# Eftud2 – 116 kDa U5 small nuclear ribonucleoprotein component, Mus musculus [O08810] (entries 1 to 224 of 448)

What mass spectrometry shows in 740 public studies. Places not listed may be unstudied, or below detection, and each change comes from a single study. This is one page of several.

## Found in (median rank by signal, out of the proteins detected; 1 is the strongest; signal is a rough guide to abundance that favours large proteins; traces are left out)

somites  no. 140 of 7500 (1 study)
kidney glomerulus  no. 150 of 8800 (1 study)
spleen B cells  no. 130 of 5900 (2 studies, 120 to 140)
anterior presomitic mesoderm  no. 150 of 7500 (1 study)
activated B cells  no. 150 of 7800 (2 studies, 140 to 160)
pancreatic epithelial cells  no. 130 of 5400 (1 study)
posterior presomitic mesoderm  no. 160 of 7400 (1 study)
spermatogonia  no. 170 of 5900 (2 studies)
B cells  no. 180 of 6000 (3 studies, 140 to 220)
spermatocytes  no. 200 of 7000 (1 study)
cortical neurons (Mus musculus with West Nile virus)  no. 170 of 4800 (1 study)
LLC cells  no. 180 of 5500 (1 study)
B16-F10 cells  no. 210 of 7400 (1 study)
retinal progenitor cells  no. 170 of 4700 (1 study)
activated CD4+ T cells  no. 170 of 4600 (2 studies, 100 to 240)
colon epithelium (Mus musculus with Citrobacter rodentium)  no. 200 of 6300 (1 study)
spleen T cells  no. 150 of 3300 (1 study)
muscle satellite cells  no. 140 of 2700 (1 study)
gastruloids  no. 200 of 5000 (1 study)
E0771 cells  no. 220 of 6000 (1 study)
neocortex  no. 200 of 5100 (1 study)
spinal cord stem cell cultures  no. 200 of 4900 (1 study)
N9 microglia  no. 230 of 6300 (1 study)
kidney medullary cells  no. 190 of 4200 (1 study)
ML-1 cells  no. 250 of 7000 (1 study)
forebrain  no. 270 of 7600 (1 study)
fibroblasts  no. 240 of 6400 (2 studies, 240 to 250)
neural progenitor cells  no. 150 of 2400 (3 studies, 60 to 370)
head  no. 240 of 5800 (1 study)
thoracic aorta  no. 280 of 7900 (1 study)
naive CD4+ T cells  no. 180 of 3500 (4 studies, 89 to 300)
lymph node T cells  no. 260 of 7000 (1 study)
bone marrow pro/pre-B cells  no. 200 of 4200 (1 study)
blood progenitor cells  no. 290 of 8300 (1 study)
embryo head  no. 280 of 7400 (1 study)
MH22a cells  no. 270 of 6300 (1 study)
T cells  no. 240 of 5100 (4 studies, 130 to 430)
thymus  no. 310 of 7800 (3 studies, 110 to 820)
naive CD8+ T cells  no. 240 of 4700 (2 studies, 140 to 340)
cytotoxic T cells  no. 280 of 6600 (5 studies, 210 to 380)
dendritic cells  no. 83 of 560 (1 study)
cerebral microvessels  no. 170 of 2300 (1 study)
liver sinusoidal endothelial cells  no. 300 of 6500 (1 study)
NSC-34 cells  no. 290 of 6300 (1 study)
iKras PDAC cells  no. 260 of 5100 (1 study)
natural killer cells  no. 260 of 4600 (1 study)
Ba/F3 cells  no. 270 of 4900 (3 studies, 250 to 330)
bEnd.3 cells  no. 290 of 5300 (2 studies, 190 to 380)
embryonic stem cells  no. 280 of 4900 (25 studies, middle half 250 to 420)
inhibitory forebrain neurons  no. 240 of 3800 (1 study)
T-cell blasts  no. 260 of 4100 (1 study)
AML cells  no. 300 of 5600 (1 study)
lung fibroblasts  no. 340 of 7100 (1 study)
B16 cells  no. 310 of 5600 (1 study)
NCU10K cells  no. 250 of 3600 (1 study)
dorsal root ganglion macrophages  no. 180 of 1900 (1 study)
AML12 cells  no. 260 of 3900 (2 studies, 84 to 440)
Hoxb8-FL cells  no. 220 of 2600 (1 study)
immortalized macrophages  no. 300 of 4900 (1 study)
cortical cultures (Mus musculus with Human alphaherpesvirus 1)  no. 280 of 4100 (1 study)
mIMCD-3 cells  no. 320 of 5100 (2 studies, 230 to 400)
LM3 cells  no. 350 of 5800 (1 study)
activated splenocytes  no. 330 of 5000 (1 study)
liver endothelial cells  no. 300 of 4100 (1 study)
preMegE bone marrow progenitors  no. 300 of 4200 (1 study)
Pfa1 cells  no. 310 of 4100 (1 study)
lung tumor  no. 350 of 5000 (2 studies, 170 to 520)
MutuDC cells  no. 400 of 6400 (1 study)
round spermatids  no. 390 of 6100 (2 studies, 190 to 590)
lung adenocarcinoma cells  no. 370 of 5500 (1 study)
preCFU-E bone marrow progenitors  no. 330 of 4400 (1 study)
CLU177 cells  no. 330 of 4100 (1 study)
forebrain excitatory neurons  no. 350 of 4700 (1 study)
mammary tumor cells  no. 260 of 2700 (1 study)
Th2 cells  no. 430 of 7200 (2 studies, 230 to 630)
CD4+ T cells  no. 400 of 6100 (9 studies, middle half 300 to 440)
lineage-negative bone marrow cells  no. 330 of 4000 (1 study)
hepatoma cells  no. 500 of 8600 (1 study)
alveolar type 2 cells  no. 330 of 3700 (1 study)
cortical cultures  no. 360 of 4200 (1 study)
C2C12 cells  no. 430 of 6100 (2 studies, 55 to 800)
neural retina  no. 440 of 6200 (2 studies, 420 to 470)
primary myoblasts  no. 400 of 5000 (2 studies, 230 to 580)
skin fibroblasts  no. 420 of 5400 (1 study)
Y1 cells  no. 340 of 3400 (1 study)
pancreas  no. 410 of 4800 (4 studies, 76 to 2300)
J774A.1 cells  no. 340 of 3200 (2 studies, 150 to 530)
cortical thymic epithelial cells  no. 330 of 2900 (1 study)
Th17 cells  no. 410 of 4600 (2 studies, 260 to 560)
glomeruli  no. 610 of 9700 (1 study)
neural stem cells  no. 370 of 3600 (4 studies, 100 to 500)
cortical astrocytes  no. 500 of 6500 (1 study)
colon epithelial cells  no. 430 of 4700 (5 studies, 310 to 620)
hematopoietic stem cells  no. 250 of 1500 (3 studies, 160 to 440)
KP-1 cells  no. 390 of 3600 (1 study)
CD8+ T cells  no. 510 of 6100 (14 studies, middle half 220 to 660)
lung tumor-derived cells  no. 280 of 1800 (1 study)
tail tendon  no. 320 of 2300 (1 study)
neuroblastoma tumor  no. 600 of 8200 (2 studies, 340 to 850)
splenic CD4+ T cells  no. 270 of 1700 (1 study)
preosteoclasts  no. 500 of 5600 (1 study)
embryonic cerebral cortex  no. 520 of 6200 (2 studies, 68 to 980)
blastocyst  no. 440 of 4200 (5 studies, 340 to 980)
testis  no. 510 of 5500 (8 studies, middle half 440 to 630)
muscle stem cells  no. 530 of 5900 (2 studies, 320 to 740)
BV-2 cells  no. 540 of 6000 (5 studies, 500 to 1200)
γδT17 cells  no. 550 of 6100 (1 study)
spleen  no. 550 of 6100 (13 studies, middle half 420 to 730)
hematopoietic progenitor cells  no. 580 of 6600 (1 study)
spinal cord neural stem cells  no. 520 of 5400 (1 study)
podocytes  no. 530 of 5500 (2 studies, 500 to 550)
cortical projection neurons  no. 270 of 1400 (1 study)
pre-B cells  no. 390 of 3000 (2 studies, 290 to 490)
CGR8 cells  no. 560 of 6000 (1 study)
mesangial cells  no. 430 of 3500 (1 study)
mini-oocytes  no. 560 of 6000 (1 study)
NIH-3T3 cells  no. 480 of 4300 (9 studies, middle half 410 to 650)
glomerular endothelial cells  no. 470 of 4000 (1 study)
bone marrow inflammatory monocytes  no. 620 of 6700 (1 study)
induced regulatory T cells  no. 470 of 3800 (1 study)
IMG microglial cells  no. 690 of 7700 (2 studies, 560 to 820)
CT26 cells  no. 360 of 2100 (1 study)
small cell lung cancer cells  no. 600 of 5700 (1 study)
lung neutrophils  no. 510 of 4000 (2 studies, 470 to 540)
peritoneal mast cells  no. 550 of 4700 (1 study)
marginal zone B cells  no. 570 of 4900 (1 study)
colon (Mus musculus with Citrobacter rodentium)  no. 560 of 4700 (1 study)
splenic marginal zone B cells  no. 580 of 4900 (1 study)
pancreatic cancer cells  no. 710 of 7100 (1 study)
embryonic fibroblasts  no. 580 of 4700 (25 studies, middle half 320 to 860)
bone marrow monocytes  no. 550 of 4100 (1 study)
intestinal organoids  no. 580 of 4600 (3 studies, 400 to 750)
pluripotent stem cells  no. 720 of 7000 (1 study)
alveolar macrophages  no. 550 of 4000 (1 study)
Neuro-2a cells  no. 640 of 5200 (4 studies, 480 to 870)
EpH4 cells  no. 380 of 1800 (1 study)
KPK cells  no. 540 of 3700 (1 study)
distal colon  no. 690 of 6000 (1 study)
MEF cells  no. 640 of 5100 (1 study)
forepaw  no. 530 of 3500 (1 study)
TtT/GF cells  no. 400 of 2000 (1 study)
bone marrow-derived macrophages  no. 600 of 4300 (12 studies, middle half 460 to 1000)
bone marrow neutrophils  no. 580 of 4000 (3 studies, 340 to 850)
spinal cord macrophages  no. 840 of 8400 (1 study)
fetal liver HSPCs  no. 560 of 3800 (1 study)
peritoneal exudate cells  no. 640 of 4700 (1 study)
BMA3.1A7 cells  no. 690 of 5500 (1 study)
ovary  no. 780 of 6900 (2 studies, 470 to 1100)
leukemia stem cells  no. 730 of 6100 (2 studies, 580 to 880)
RAW264.7 cells  no. 580 of 3800 (6 studies, 92 to 1900)
macrophages  no. 700 of 5500 (2 studies, 390 to 1000)
Hoxb8 progenitor cells  no. 650 of 4800 (1 study)
cardiac outflow tract  no. 760 of 6200 (1 study)
heart endothelial cells  no. 290 of 820 (1 study)
proximal colon  no. 780 of 5900 (1 study)
immortalized bone marrow-derived macrophages  no. 670 of 4400 (5 studies, 220 to 1600)
back skin  no. 610 of 3600 (1 study)
cortical neurons  no. 710 of 4900 (9 studies, middle half 340 to 860)
LSK hematopoietic stem and progenitor cells  no. 400 of 1500 (1 study)
pericytes  no. 730 of 5000 (1 study)
gastric epithelial cells  no. 680 of 4400 (1 study)
embryo  no. 760 of 5400 (2 studies, 260 to 1300)
lung endothelial cells  no. 310 of 900 (1 study)
synovial fluid cells  no. 600 of 3100 (1 study)
gastrocnemius muscle  no. 650 of 3800 (4 studies, 98 to 2400)
diaphragm  no. 840 of 6100 (1 study)
ileum  no. 660 of 3800 (2 studies, 580 to 750)
rod photoreceptors  no. 350 of 1100 (1 study)
aortic arch  no. 480 of 1900 (2 studies, 240 to 710)
blood basophils  no. 660 of 3700 (1 study)
intestinal crypt (Paneth cell-enriched)  no. 340 of 1000 (1 study)
osteoclasts  no. 640 of 3400 (1 study)
astrocytes  no. 910 of 6800 (2 studies, 660 to 1200)
activated T cells  no. 530 of 2300 (1 study)
pancreatic cancer organoids  no. 800 of 5100 (1 study)
microglia  no. 840 of 5600 (10 studies, middle half 570 to 1100)
type II pneumocytes  no. 450 of 1600 (1 study)
brain endothelial cells  no. 620 of 3100 (7 studies, 330 to 1500)
reprogrammed hepatocytes  no. 700 of 3800 (1 study)
lymph node fibroblastic reticular cells  no. 600 of 2800 (1 study)
J774A.1 cells (Mus musculus with Mycobacterium smegmatis)  no. 240 of 430 (1 study)
intestinal epithelial cells  no. 990 of 7300 (1 study)
hepatocellular carcinoma tumor  no. 390 of 1100 (1 study)
bone marrow  no. 790 of 4400 (4 studies, 350 to 1000)
primary neurons  no. 1100 of 9200 (1 study)
primary hepatocytes  no. 840 of 4900 (2 studies, 620 to 1100)
subcutaneous adipose tissue  no. 960 of 6200 (2 studies, 350 to 1600)
retina  no. 750 of 3800 (14 studies, middle half 630 to 870)
tenocytes  no. 960 of 6200 (1 study)
visceral adipose tissue  no. 980 of 6300 (2 studies, 350 to 1600)
hepatocytes  no. 1000 of 6600 (3 studies, 760 to 1600)
jejunum  no. 940 of 5400 (3 studies, 120 to 950)
splenic red pulp macrophages  no. 1000 of 6400 (1 study)
8-cell embryo  no. 810 of 3900 (2 studies, 780 to 840)
MII oocytes  no. 940 of 5200 (3 studies, 890 to 1500)
cortical GFP-negative cells  no. 830 of 3900 (2 studies, 730 to 920)
MIN6 cells  no. 990 of 5600 (2 studies, 540 to 1400)
large intestine  no. 1200 of 7300 (1 study)
paw skin  no. 1100 of 6900 (2 studies, 910 to 1400)
bone marrow-derived dendritic cells (Mus musculus with Murine coronavirus)  no. 690 of 2600 (1 study)
lens  no. 770 of 3100 (2 studies, 730 to 810)
pancreatic islets  no. 1100 of 5900 (5 studies, 790 to 1400)
skeletal muscle endothelial cells  no. 400 of 810 (1 study)
ear dermis  no. 630 of 2000 (1 study)
monocytic MDSCs  no. 620 of 1900 (1 study)
reticulocytes  no. 640 of 1900 (1 study)
bone marrow-derived dendritic cells  no. 780 of 2900 (2 studies, 720 to 840)
Pfa1 embryonic fibroblasts  no. 640 of 1900 (1 study)
Hoxb8-derived macrophages  no. 1000 of 5100 (2 studies, 1000 to 1100)
thalamus  no. 1400 of 8800 (1 study)
small intestine  no. 1100 of 6000 (2 studies, 1000 to 1300)
colon crypt stem cells  no. 590 of 1600 (1 study)
blood myeloid cells  no. 1200 of 6000 (1 study)
cone photoreceptors  no. 500 of 1100 (1 study)
morula  no. 870 of 3300 (3 studies, 750 to 1300)
liver-recruited macrophages  no. 1000 of 4600 (1 study)
MPC3 cells  no. 780 of 2500 (1 study)
colon absorptive progenitor cells  no. 630 of 1600 (1 study)
nucleus pulposus  no. 1000 of 4300 (1 study)
circle of Willis  no. 990 of 4000 (1 study)
late 1-cell embryo  no. 1100 of 5200 (2 studies, 960 to 1300)
lung  no. 1200 of 5700 (19 studies, middle half 770 to 1500)
colon enterocytes  no. 620 of 1500 (1 study)
bone marrow stromal cells  no. 450 of 800 (1 study)